SM 36:1

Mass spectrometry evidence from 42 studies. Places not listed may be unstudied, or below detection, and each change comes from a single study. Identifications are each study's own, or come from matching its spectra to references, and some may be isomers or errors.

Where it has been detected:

- blood plasma (Homo sapiens) [10 studies]
- blood serum (Homo sapiens) [4 studies]
- retina (Mus musculus) [4 studies]
- blood plasma (Mus musculus) [4 studies]
- sciatic nerve (Mus musculus) [3 studies]
- liver (Mus musculus) [2 studies]
- lung airways (Mus musculus) [2 studies]
- eggs (Aedes albopictus) [1 study]
- blood plasma (Canis lupus familiaris) [1 study]
- Huh-7 Lok cells (Homo sapiens) [1 study]
- subcutaneous adipose tissue (Homo sapiens) [1 study]
- GSC 8-11 cells (Homo sapiens) [1 study]
- pancreatic cyst fluid (Homo sapiens) [1 study]
- skeletal muscle (Homo sapiens) [1 study]
- muscle (Homo sapiens) [1 study]
- prostate (Homo sapiens) [1 study]
- umbilical cord blood plasma (Homo sapiens) [1 study]
- cord blood plasma (Homo sapiens) [1 study]
- adipose stem cells (Homo sapiens) [1 study]
- Hep3B cells (Homo sapiens) [1 study]
- A549 cells (Homo sapiens) [1 study]
- dorsal root ganglion (Mus musculus) [1 study]
- macrophages (Mus musculus) [1 study]
- skeletal muscle (Mus musculus) [1 study]
- kidney (Mus musculus) [1 study]
- paw skin (Mus musculus) [1 study]
- choroid/RPE (Mus musculus) [1 study]
- blood plasma (Rattus norvegicus) [1 study]
- supraspinatus muscle (Rattus norvegicus) [1 study]
- distal colon (Rattus norvegicus) [1 study]
- colon (Rattus norvegicus) [1 study]
- intestinal neoplasm (Rattus norvegicus) [1 study]

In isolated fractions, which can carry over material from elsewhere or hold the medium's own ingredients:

- blood plasma, lipoprotein fractions (Mus musculus) [1 study]

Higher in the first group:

- db/db diabetic vs db/m control [blood plasma of mice]: 2.5-fold (n=5)
- high-fat diet vs control diet, at 16 weeks [blood plasma of male C57BL/6 mice]: 2.7-fold (n=10)
- high-fat diet vs control diet, at 24 weeks [blood plasma of male C57BL/6 mice]: 1.9-fold (n=8)
- high fat diet vs low fat diet, both with vehicle [liver of adult male C57BL/6J mice]: 2.2-fold (n=12)

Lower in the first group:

- diet reversal to 10% fat vs continued high-fat diet, at 24 weeks [blood plasma of male C57BL/6 mice]: 2-fold (n=8)
- 10 days after rotator cuff tear vs before tear [left supraspinatus muscle of rats]: 1.8-fold (n=5)